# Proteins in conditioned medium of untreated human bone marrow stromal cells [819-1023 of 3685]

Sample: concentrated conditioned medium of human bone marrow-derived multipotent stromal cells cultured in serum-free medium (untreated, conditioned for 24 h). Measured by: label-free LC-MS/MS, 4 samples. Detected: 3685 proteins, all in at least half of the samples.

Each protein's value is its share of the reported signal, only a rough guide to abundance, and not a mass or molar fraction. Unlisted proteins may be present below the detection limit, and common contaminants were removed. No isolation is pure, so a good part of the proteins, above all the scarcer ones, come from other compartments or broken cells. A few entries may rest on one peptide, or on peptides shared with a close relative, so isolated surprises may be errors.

• EPRS1, Bifunctional glutamate/proline--tRNA ligase [P07814] [0.014%, annotated in: cytoplasm and cytosol]
• ARF1/ARF3, ADP-ribosylation factor 1 [P84077] [0.014%, annotated in: Golgi and synapse]
• TWF1, Twinfilin-1 [Q12792] [0.014%, annotated in: cytoplasm and cytoskeleton]
• COPZ1, Coatomer subunit zeta-1 [P61923] [0.014%, annotated in: cytoplasm and Golgi]
• EIF3F, Eukaryotic translation initiation factor 3 subunit F [O00303] [0.014%, annotated in: cytoplasm]
• STX12, Syntaxin-12 [Q86Y82] [0.014%, annotated in: endosome membrane and Golgi]
• XRCC5, X-ray repair cross-complementing protein 5 [P13010] [0.014%, annotated in: nucleus and nucleolus]
• FKBP14, Peptidyl-prolyl cis-trans isomerase FKBP14 [Q9NWM8] [0.014%, annotated in: endoplasmic reticulum]
• FASN, Fatty acid synthase [P49327] [0.014%, annotated in: cytoplasm and melanosome]
• CAV1, Caveolin-1 [Q03135] [0.014%, annotated in: Golgi and cell membrane]
• CPQ, Carboxypeptidase Q [Q9Y646] [0.014%, annotated in: endoplasmic reticulum and Golgi]
• RPL35A, Large ribosomal subunit protein eL33 [P18077] [0.014%, annotated in: cytoplasm]
• PPP2R1A, Serine/threonine-protein phosphatase 2A 65 kDa regulatory subunit A alpha isoform [P30153] [0.014%, annotated in: cytoplasm and nucleus]
• CZIB, CXXC motif containing zinc binding protein [Q9NWV4] [0.014%]
• PDAP1, 28 kDa heat- and acid-stable phosphoprotein [Q13442] [0.014%]
• ENAH, Protein enabled homolog [Q8N8S7] [0.014%, annotated in: cytoplasm and cytoskeleton]
• ARPC5L, Actin-related protein 2/3 complex subunit 5-like protein [Q9BPX5] [0.014%, annotated in: cytoplasm and cytoskeleton]
• XPNPEP3, Xaa-Pro aminopeptidase 3 [Q9NQH7] [0.014%, annotated in: mitochondrion and cytoplasm]
• RPS14, Small ribosomal subunit protein uS11 [P62263] [0.014%, annotated in: cytoplasm and nucleus]
• YWHAH, 14-3-3 protein eta [Q04917] [0.014%]
• MGP, Matrix Gla protein [P08493] [0.014%, annotated in: secreted]
• PSMD14, 26S proteasome non-ATPase regulatory subunit 14 [O00487] [0.014%]
• ATIC, Bifunctional purine biosynthesis protein ATIC [P31939] [0.014%, annotated in: cytoplasm and cytosol]
• PALLD, Palladin [Q8WX93] [0.013%, annotated in: cytoplasm and cytoskeleton]
• CAPNS1/CAPNS2, Calpain small subunit 1 [P04632] [0.013%, annotated in: cytoplasm and cell membrane]
• ILF2, Interleukin enhancer-binding factor 2 [Q12905] [0.013%, annotated in: nucleus and nucleolus]
• FMOD, Fibromodulin [Q06828] [0.013%, annotated in: secreted and extracellular space]
• SSB, Lupus La protein [P05455] [0.013%, annotated in: nucleus]
• ANTXR1, Anthrax toxin receptor 1 [Q9H6X2] [0.013%, annotated in: cell membrane and cell projection]
• FERMT2/FERMT1, Fermitin family homolog 2 [Q96AC1] [0.013%, annotated in: cytoplasm and cell cortex]
• ATP1B3, Sodium/potassium-transporting ATPase subunit beta-3 [P54709] [0.013%, annotated in: apical cell membrane and basolateral cell membrane]
• AP3B2/AP3B1, AP-3 complex subunit beta-2 [Q13367] [0.013%, annotated in: cytoplasmic vesicle and clathrin-coated vesicle membrane]
• PSMC4, 26S proteasome regulatory subunit 6B [P43686] [0.013%, annotated in: cytoplasm and nucleus]
• SERPINI1, Neuroserpin [Q99574] [0.013%, annotated in: secreted and cytoplasmic vesicle]
• HPCAL1, Hippocalcin-like protein 1 [P37235] [0.013%, annotated in: membrane]
• QPCT, Glutaminyl-peptide cyclotransferase [Q16769] [0.013%, annotated in: secreted]
• ACTR1A, Alpha-centractin [P61163] [0.013%, annotated in: cytoplasm and cytoskeleton]
• FTL, Ferritin light chain [P02792] [0.013%, annotated in: cytoplasmic vesicle and autophagosome]
• PFDN5, Prefoldin subunit 5 [Q99471] [0.013%, annotated in: nucleus and cytoplasm]
• PLAUR, Urokinase plasminogen activator surface receptor [Q03405] [0.013%, annotated in: cell membrane and cell projection]
• SEMA3C, Semaphorin-3C [Q99985] [0.013%, annotated in: secreted]
• PCBP2, Poly(rC)-binding protein 2 [Q15366] [0.013%, annotated in: nucleus and cytoplasm]
• ACBD3, Golgi resident protein GCP60 [Q9H3P7] [0.013%, annotated in: Golgi and mitochondrion]
• UBE2A, Ubiquitin-conjugating enzyme E2 A [P49459] [0.013%, annotated in: late endosome and lysosome]
• SNRNP70, U1 small nuclear ribonucleoprotein 70 kDa [P08621] [0.013%, annotated in: nucleus and nucleoplasm]
• SBDS, Ribosome maturation protein SBDS [Q9Y3A5] [0.013%, annotated in: cytoplasm and nucleus]
• ACTN3/ACTN2, Alpha-actinin-3 [Q08043] [0.013%]
• CTNNA1/CTNNA2, Catenin alpha-1 [P35221] [0.013%, annotated in: cytoplasm and cytoskeleton]
• NONO, Non-POU domain-containing octamer-binding protein [Q15233] [0.013%, annotated in: nucleus and nucleolus]
• FKBP4, Peptidyl-prolyl cis-trans isomerase FKBP4 [Q02790] [0.013%, annotated in: cytoplasm and cytosol]
• ENOPH1, Enolase-phosphatase E1 [Q9UHY7] [0.013%, annotated in: cytoplasm and nucleus]
• TMA7, Translation machinery-associated protein 7 [Q9Y2S6] [0.013%]
• FAHD1, Oxaloacetate tautomerase FAHD1, mitochondrial [Q6P587] [0.013%, annotated in: mitochondrion and cytoplasm]
• OSTF1, Osteoclast-stimulating factor 1 [Q92882] [0.013%, annotated in: cytoplasm]
• IPO7, Importin-7 [O95373] [0.013%, annotated in: cytoplasm and nucleus]
• ERAP2, Endoplasmic reticulum aminopeptidase 2 [Q6P179] [0.013%, annotated in: endoplasmic reticulum]
• MAN2B1, Lysosomal alpha-mannosidase [O00754] [0.013%, annotated in: lysosome]
• GSTM3, Glutathione S-transferase Mu 3 [P21266] [0.013%, annotated in: cytoplasm]
• NQO1, NAD(P)H dehydrogenase [quinone] 1 [P15559] [0.013%, annotated in: cytoplasm and cytosol]
• KPNA4, Importin subunit alpha-3 [O00629] [0.013%, annotated in: cytoplasm and nucleus]
• ARF4, ADP-ribosylation factor 4 [P18085] [0.013%, annotated in: Golgi and membrane]
• ABRACL, Costars family protein ABRACL [Q9P1F3] [0.013%]
• PDGFC, Platelet-derived growth factor C [Q9NRA1] [0.013%, annotated in: cytoplasm and cytosol]
• CARS1, Cysteine--tRNA ligase, cytoplasmic [P49589] [0.013%, annotated in: cytoplasm]
• NAP1L4, Nucleosome assembly protein 1-like 4 [Q99733] [0.013%, annotated in: nucleus and cytoplasm]
• FAM20C, Extracellular serine/threonine protein kinase FAM20C [Q8IXL6] [0.013%, annotated in: Golgi and secreted]
• PCNA, Proliferating cell nuclear antigen [P12004] [0.013%, annotated in: nucleus]
• VPS29, Vacuolar protein sorting-associated protein 29 [Q9UBQ0] [0.013%, annotated in: cytoplasm and membrane]
• MAT2B, Methionine adenosyltransferase 2 subunit beta [Q9NZL9] [0.013%]
• BPNT1, 3'(2'),5'-bisphosphate nucleotidase 1 [O95861] [0.013%]
• TPP1, Tripeptidyl-peptidase 1 [O14773] [0.013%, annotated in: lysosome and melanosome]
• LRRC17, Leucine-rich repeat-containing protein 17 [Q8N6Y2] [0.013%, annotated in: secreted and extracellular space]
• EIF3K, Eukaryotic translation initiation factor 3 subunit K [Q9UBQ5] [0.013%, annotated in: nucleus and cytoplasm]
• RPL21, Large ribosomal subunit protein eL21 [P46778] [0.013%, annotated in: cytoplasm and cytosol]
• CYRIA/CYRIB, CYFIP-related Rac1 interactor A [Q9H0Q0] [0.013%, annotated in: membrane]
• TRAPPC3, Trafficking protein particle complex subunit 3 [O43617] [0.013%, annotated in: Golgi and endoplasmic reticulum]
• RUVBL2, RuvB-like 2 [Q9Y230] [0.012%, annotated in: nucleus and nucleoplasm]
• BTF3, Transcription factor BTF3 [P20290] [0.012%, annotated in: cytoplasm and nucleus]
• DARS1, Aspartate--tRNA ligase, cytoplasmic [P14868] [0.012%, annotated in: cytoplasm and cytosol]
• SERPINB1, Leukocyte elastase inhibitor [P30740] [0.012%, annotated in: secreted and cytoplasm]
• IL6ST, Interleukin-6 receptor subunit beta [P40189] [0.012%, annotated in: cell membrane and secreted]
• SDCBP, Syntenin-1 [O00560] [0.012%, annotated in: cell junction and focal adhesion]
• MTHFD1, C-1-tetrahydrofolate synthase, cytoplasmic [P11586] [0.012%, annotated in: cytoplasm]
• ADAMTS12, A disintegrin and metalloproteinase with thrombospondin motifs 12 [P58397] [0.012%, annotated in: secreted and extracellular space]
• ERAP1, Endoplasmic reticulum aminopeptidase 1 [Q9NZ08] [0.012%, annotated in: endoplasmic reticulum]
• CCDC124, Coiled-coil domain-containing protein 124 [Q96CT7] [0.012%, annotated in: cytoplasm and cytoskeleton]
• THBS3, Thrombospondin-3 [P49746] [0.012%]
• LAMTOR3, Ragulator complex protein LAMTOR3 [Q9UHA4] [0.012%, annotated in: late endosome membrane]
• ITGA5, Integrin alpha-5 [P08648] [0.012%, annotated in: cell membrane and cell junction]
• CRK, Adapter molecule crk [P46108] [0.012%, annotated in: cytoplasm and cell membrane]
• RPL32, Large ribosomal subunit protein eL32 [P62910] [0.012%, annotated in: cytoplasm]
• PGK2, Phosphoglycerate kinase 2 [P07205] [0.012%, annotated in: cytoplasm]
• SF3A1, Splicing factor 3A subunit 1 [Q15459] [0.012%, annotated in: nucleus]
• ACP1, Low molecular weight phosphotyrosine protein phosphatase [P24666] [0.012%, annotated in: cytoplasm]
• NLN, Neurolysin, mitochondrial [Q9BYT8] [0.012%, annotated in: mitochondrion and cytoplasm]
• NOMO3/NOMO1/NOMO2, BOS complex subunit NOMO3 [P69849] [0.012%, annotated in: endoplasmic reticulum]
• CDH13, Cadherin-13 [P55290] [0.012%, annotated in: cell membrane and cytoplasm]
• JPT1, Jupiter microtubule associated homolog 1 [Q9UK76] [0.012%, annotated in: nucleus and cytoplasm]
• GRN, Progranulin [P28799] [0.012%, annotated in: secreted and lysosome]
• UBE2I, SUMO-conjugating enzyme UBC9 [P63279] [0.012%, annotated in: nucleus and cytoplasm]
• ADAM19, Disintegrin and metalloproteinase domain-containing protein 19 [Q9H013] [0.012%, annotated in: membrane]
• SEPTIN7, Septin-7 [Q16181] [0.012%, annotated in: cytoplasm and chromosome]
• LIPA, Lysosomal acid lipase/cholesteryl ester hydrolase [P38571] [0.012%, annotated in: lysosome]
• HUWE1, E3 ubiquitin-protein ligase HUWE1 [Q7Z6Z7] [0.012%, annotated in: cytoplasm and nucleus]
• PARVA, Alpha-parvin [Q9NVD7] [0.012%, annotated in: cell junction and focal adhesion]
• PSMD13, 26S proteasome non-ATPase regulatory subunit 13 [Q9UNM6] [0.012%]
• URM1, Ubiquitin-related modifier 1 [Q9BTM9] [0.012%, annotated in: cytoplasm]
• LMAN1, Protein ERGIC-53 [P49257] [0.012%, annotated in: endoplasmic reticulum and Golgi]
• EIF2S3, Eukaryotic translation initiation factor 2 subunit 3 [P41091] [0.012%, annotated in: cytoplasm and cytosol]
• ACYP1, Acylphosphatase-1 [P07311] [0.012%]
• HDHD2, Haloacid dehalogenase-like hydrolase domain-containing protein 2 [Q9H0R4] [0.012%]
• DNASE2, Deoxyribonuclease-2-alpha [O00115] [0.012%, annotated in: lysosome]
• PFDN4, Prefoldin subunit 4 [Q9NQP4] [0.012%, annotated in: nucleus and cytoplasm]
• SLC1A5, Neutral amino acid transporter B(0) [Q15758] [0.012%, annotated in: cell membrane and melanosome]
• GRB2, Growth factor receptor-bound protein 2 [P62993] [0.012%, annotated in: nucleus and cytoplasm]
• G3BP1, Ras GTPase-activating protein-binding protein 1 [Q13283] [0.012%, annotated in: cytoplasm and cytosol]
• KIF5A/KIF5C/KIF5B, Kinesin heavy chain isoform 5A [Q12840] [0.012%, annotated in: cytoplasm and perinuclear region]
• PTBP1, Polypyrimidine tract-binding protein 1 [P26599] [0.012%, annotated in: nucleus]
• FUBP1, Far upstream element-binding protein 1 [Q96AE4] [0.012%, annotated in: nucleus]
• IFT25, Intraflagellar transport protein 25 homolog [Q9Y547] [0.012%, annotated in: cell projection and cilium]
• RPL19, Large ribosomal subunit protein eL19 [P84098] [0.012%, annotated in: cytoplasm]
• SEPTIN9, Septin-9 [Q9UHD8] [0.012%, annotated in: cytoplasm and cytoskeleton]
• PDLIM4, PDZ and LIM domain protein 4 [P50479] [0.012%, annotated in: cytoplasm and cytoskeleton]
• EIF3L, Eukaryotic translation initiation factor 3 subunit L [Q9Y262] [0.012%, annotated in: cytoplasm]
• CNN1, Calponin-1 [P51911] [0.012%]
• GAA, Lysosomal alpha-glucosidase [P10253] [0.012%, annotated in: lysosome]
• RAB2A/RAB2B, Ras-related protein Rab-2A [P61019] [0.012%, annotated in: endoplasmic reticulum and melanosome]
• ASPH, Aspartyl/asparaginyl beta-hydroxylase [Q12797] [0.012%, annotated in: endoplasmic reticulum and sarcoplasmic reticulum membrane]
• ADK, Adenosine kinase [P55263] [0.012%, annotated in: nucleus and cytoplasm]
• ITGA3, Integrin alpha-3 [P26006] [0.012%, annotated in: cell membrane and cell projection]
• ANXA11, Annexin A11 [P50995] [0.012%, annotated in: cytoplasm and melanosome]
• PSMC3, 26S proteasome regulatory subunit 6A [P17980] [0.012%, annotated in: cytoplasm and nucleus]
• SCG2, Secretogranin-2 [P13521] [0.012%, annotated in: secreted]
• OS9, Protein OS-9 [Q13438] [0.012%, annotated in: endoplasmic reticulum]
• CTPS2/CTPS1, CTP synthase 2 [Q9NRF8] [0.012%]
• SRP14, Signal recognition particle 14 kDa protein [P37108] [0.012%, annotated in: cytoplasm]
• ISG15, Ubiquitin-like protein ISG15 [P05161] [0.012%, annotated in: cytoplasm and secreted]
• BASP1, Brain acid soluble protein 1 [P80723] [0.012%, annotated in: cell membrane and cell projection]
• STAT1, Signal transducer and activator of transcription 1-alpha/beta [P42224] [0.012%, annotated in: cytoplasm and nucleus]
• CPPED1, Serine/threonine-protein phosphatase CPPED1 [Q9BRF8] [0.011%, annotated in: cytoplasm]
• GMPPB, Mannose-1-phosphate guanylyltransferase catalytic subunit beta [Q9Y5P6] [0.011%, annotated in: cytoplasm]
• SEC24C, Protein transport protein Sec24C [P53992] [0.011%, annotated in: cytoplasmic vesicle and copii-coated vesicle membrane]
• IMPA1, Inositol monophosphatase 1 [P29218] [0.011%, annotated in: cytoplasm]
• AXL/MERTK, Tyrosine-protein kinase receptor UFO [P30530] [0.011%, annotated in: cell membrane]
• MYOF, Myoferlin [Q9NZM1] [0.011%, annotated in: cell membrane and nucleus]
• BAX, Apoptosis regulator BAX [Q07812] [0.011%, annotated in: mitochondrion and cytoplasm]
• TFRC, Transferrin receptor protein 1 [P02786] [0.011%, annotated in: cell membrane and melanosome]
• DBNL, Drebrin-like protein [Q9UJU6] [0.011%, annotated in: cytoplasm and cytoskeleton]
• NEFM, Neurofilament medium polypeptide [P07197] [0.011%, annotated in: cytoplasm and cytoskeleton]
• CIRBP, Cold-inducible RNA-binding protein [Q14011] [0.011%, annotated in: nucleus and nucleoplasm]
• REEP5, Receptor expression-enhancing protein 5 [Q00765] [0.011%, annotated in: endoplasmic reticulum and sarcoplasmic reticulum membrane]
• GART, Trifunctional purine biosynthetic protein adenosine-3 [P22102] [0.011%]
• GFPT1, Glutamine--fructose-6-phosphate aminotransferase [isomerizing] 1 [Q06210] [0.011%]
• RUVBL1, RuvB-like 1 [Q9Y265] [0.011%, annotated in: nucleus and nucleoplasm]
• ALAD, Delta-aminolevulinic acid dehydratase [P13716] [0.011%, annotated in: cytoplasm and cytosol]
• MINPP1, Multiple inositol polyphosphate phosphatase 1 [Q9UNW1] [0.011%, annotated in: endoplasmic reticulum and secreted]
• PSMC2, 26S proteasome regulatory subunit 7 [P35998] [0.011%, annotated in: cytoplasm]
• SNX12, Sorting nexin-12 [Q9UMY4] [0.011%, annotated in: membrane]
• PSMD6, 26S proteasome non-ATPase regulatory subunit 6 [Q15008] [0.011%]
• PITHD1, PITH domain-containing protein 1 [Q9GZP4] [0.011%, annotated in: cytoplasm]
• PSMD11, 26S proteasome non-ATPase regulatory subunit 11 [O00231] [0.011%, annotated in: nucleus and cytoplasm]
• HPRT1, Hypoxanthine-guanine phosphoribosyltransferase [P00492] [0.011%, annotated in: cytoplasm]
• OLFML2B, Olfactomedin-like protein 2B [Q68BL8] [0.011%, annotated in: secreted]
• PSMD1, 26S proteasome non-ATPase regulatory subunit 1 [Q99460] [0.011%]
• HSPB6, Heat shock protein beta-6 [O14558] [0.011%, annotated in: cytoplasm and nucleus]
• EIF1AX/EIF1AY, Eukaryotic translation initiation factor 1A, X-chromosomal [P47813] [0.011%, annotated in: cytoplasm]
• FDPS, Farnesyl pyrophosphate synthase [P14324] [0.011%, annotated in: cytoplasm]
• SCRN2, Secernin-2 [Q96FV2] [0.011%]
• MT1G/MT1M/MT1E/…, Metallothionein-1G [P13640] [0.011%]
• SF3B3, Splicing factor 3B subunit 3 [Q15393] [0.011%, annotated in: nucleus]
• P4HA2, Prolyl 4-hydroxylase subunit alpha-2 [O15460] [0.011%, annotated in: endoplasmic reticulum]
• NUDT21, Cleavage and polyadenylation specificity factor subunit 5 [O43809] [0.011%, annotated in: nucleus and cytoplasm]
• TPP2, Tripeptidyl-peptidase 2 [P29144] [0.011%, annotated in: cytoplasm and nucleus]
• VCAM1, Vascular cell adhesion protein 1 [P19320] [0.011%, annotated in: cell membrane and secreted]
• TFPI2, Tissue factor pathway inhibitor 2 [P48307] [0.011%, annotated in: secreted]
• RPL38, Large ribosomal subunit protein eL38 [P63173] [0.011%, annotated in: cytoplasm]
• PFAS, Phosphoribosylformylglycinamidine synthase [O15067] [0.011%, annotated in: cytoplasm]
• ALDH9A1, 4-trimethylaminobutyraldehyde dehydrogenase [P49189] [0.011%, annotated in: cytoplasm and cytosol]
• CRKL, Crk-like protein [P46109] [0.011%]
• AIMP1, Aminoacyl tRNA synthase complex-interacting multifunctional protein 1 [Q12904] [0.011%, annotated in: nucleus and cytoplasm]
• H6PD, GDH/6PGL endoplasmic bifunctional protein [O95479] [0.011%, annotated in: endoplasmic reticulum]
• ARSA, Arylsulfatase A [P15289] [0.011%, annotated in: endoplasmic reticulum and lysosome]
• COPS4, COP9 signalosome complex subunit 4 [Q9BT78] [0.011%, annotated in: cytoplasm and nucleus]
• GM2A, Ganglioside GM2 activator [P17900] [0.011%, annotated in: lysosome]
• CACYBP, Calcyclin-binding protein [Q9HB71] [0.011%, annotated in: nucleus and cytoplasm]
• NDUFAB1, Acyl carrier protein, mitochondrial [O14561] [0.011%, annotated in: mitochondrion]
• SFPQ, Splicing factor, proline- and glutamine-rich [P23246] [0.011%, annotated in: nucleus and cytoplasm]
• CACNA2D1, Voltage-dependent calcium channel subunit alpha-2/delta-1 [P54289] [0.011%, annotated in: membrane and cell membrane]
• OGT, UDP-N-acetylglucosamine--peptide N-acetylglucosaminyltransferase 110 kDa subunit [O15294] [0.011%, annotated in: nucleus and cytoplasm]
• EIF5B, Eukaryotic translation initiation factor 5B [O60841] [0.011%, annotated in: cytoplasm]
• MFAP2, Microfibrillar-associated protein 2 [P55001] [0.011%, annotated in: secreted and extracellular space]
• ADAMTS5, A disintegrin and metalloproteinase with thrombospondin motifs 5 [Q9UNA0] [0.011%, annotated in: secreted and extracellular space]
• AARS1, Alanine--tRNA ligase, cytoplasmic [P49588] [0.011%, annotated in: cytoplasm and nucleus]
• IMPDH2, Inosine-5'-monophosphate dehydrogenase 2 [P12268] [0.011%, annotated in: cytoplasm and nucleus]
• ENO3, Beta-enolase [P13929] [0.011%, annotated in: cytoplasm]
• UFC1, Ubiquitin-fold modifier-conjugating enzyme 1 [Q9Y3C8] [0.011%]
• SRSF10, Serine/arginine-rich splicing factor 10 [O75494] [0.011%, annotated in: nucleus and cytoplasm]
• ALDH7A1, Alpha-aminoadipic semialdehyde dehydrogenase [P49419] [0.011%, annotated in: cytoplasm and cytosol]
• EIF3G, Eukaryotic translation initiation factor 3 subunit G [O75821] [0.011%, annotated in: cytoplasm and nucleus]
• NTM, Neurotrimin [Q9P121] [0.011%, annotated in: cell membrane]
• PDLIM2, PDZ and LIM domain protein 2 [Q96JY6] [0.011%, annotated in: cytoplasm and nucleus]
• HGS, Hepatocyte growth factor-regulated tyrosine kinase substrate [O14964] [0.011%, annotated in: cytoplasm and early endosome membrane]
• PSMD8, 26S proteasome non-ATPase regulatory subunit 8 [P48556] [0.011%]
• TPMT, Thiopurine S-methyltransferase [P51580] [0.011%, annotated in: cytoplasm]
• SPON2, Spondin-2 [Q9BUD6] [0.011%, annotated in: secreted and extracellular space]